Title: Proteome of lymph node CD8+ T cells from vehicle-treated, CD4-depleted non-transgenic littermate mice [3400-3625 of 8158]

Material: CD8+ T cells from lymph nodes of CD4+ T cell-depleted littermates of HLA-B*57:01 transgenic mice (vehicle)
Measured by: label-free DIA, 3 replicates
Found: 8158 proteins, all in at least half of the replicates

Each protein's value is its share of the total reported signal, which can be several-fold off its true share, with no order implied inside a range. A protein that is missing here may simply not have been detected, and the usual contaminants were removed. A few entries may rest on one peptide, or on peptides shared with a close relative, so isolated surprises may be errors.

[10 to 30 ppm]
Abhd15
Acot8
Acsl4
Alg10b
Alg2
Arfgap1
Asf1a
Ate1
Atg5
Atp6v0a2
Atp6v0c
Birc6
Bloc1s1
Brd1
Camk4
Capn7
Carnmt1
Cars2
Casp6
Cblb
Cc2d1a
Ccdc51
Ccdc90b
Ccnt1
Ccz1
Cdk12
Cdk6
Cdkal1
Cenpc
Ckb
Cnot8
Cntrl
Coa7
Coil
Comt
Cox16
Cox6c
Cox7a2l
Cpm
Ctr9
Ctu2
Cul2
Cux1
Dcakd
Dcun1d3
Dcun1d5
Ddx20
Ddx59
Dhodh
Dmap1
Dph2
Dusp23
Dyrk1a
Ehd4
Ei24
Eif2b4
Eif3m
Emc3
Ercc1
Ercc3
Esf1
Exosc4
Fadd
Fam169b
Fam241a
Fam98a
Fbxl17
Fbxl8
Fhip2a
Fig4
Flot2
Fuca1
Fyttd1
Gatd1
Gba1
Gbp3
Gins1
Gtf3c2
Gtf3c5
H2-T23
Hccs
Hgsnat
Hibadh
Hypk
Icam2
Ing5
Kat8
Kdm3b
Khdc4
Kif1b
Larp4
Larp4b
Lars2
Lbh
Lrpap1
Lrrc40
Lsg1
Man2a1
Man2b1
Man2b2
Mbd3
Mcl1
Mecr
Med12
Med23
Mettl13
Mfn2
Mif4gd
Mki67
Mlf2
Mmtag2
Morf4l2
Mrpl16
Mrpl19
Mrpl53
Mrps9
Myh10
Myo18a
Naa40
Nbeal2
Ndufaf7
Nfkbib
Nhej1
Niban1
Noc4l
Nol12
Nrbf2
Nsmce1
Nudt8
Odf2
Parp9
Pars2
Pgm2l1
Pgp
Phf20l1
Pik3ip1
Pik3r4
Pip4p2
Plcl2
Polr1a
Pop4
Ppp1r12c
Ppp1r2
Pptc7
Prdx4
Ptdss1
Pum2
Q80WR5 UPF0688 protein C1orf174 homolog
Q91V76 Ester hydrolase C11orf54 homolog
Qki
Rab19
Rab3gap1
Rad18
Rap2a
Rbm34
Rcbtb2
Retreg3
Rfc1
Rif1
Rnasel
Rpl29
Rps29
Runx1
Sbno1
Scrn2
Selenbp1
Senp3
Serpinb6
Setx
Shfl
Smap1
Smc5
Smc6
Sp2
Spin1
Srd5a3
St6gal1
Stat2
Stk39
Stxbp3
Tacc1
Tanc1
Tax1bp1
Tbc1d5
Tbk1
Tgs1
Thoc3
Timmdc1
Tkfc
Tm7sf2
Tm9sf1
Tmco4
Tmem230
Tmem87a
Tmem9b
Tnfaip8
Tor2a
Trappc12
Trmt11
Trmt1l
Tspan14
Txnrd2
Tyw5
Ubfd1
Ubl7
Ubqln1
Ubxn6
Upf2
Usp28
Vamp7
Vma22
Vps11
Vps18
Vps41
Wdr24
Wdr48
Whr1
Xpot
Yipf4
Ypel5
Ythdc2
Zc3h15
Zmynd11
Znf296
Znf335
Znf652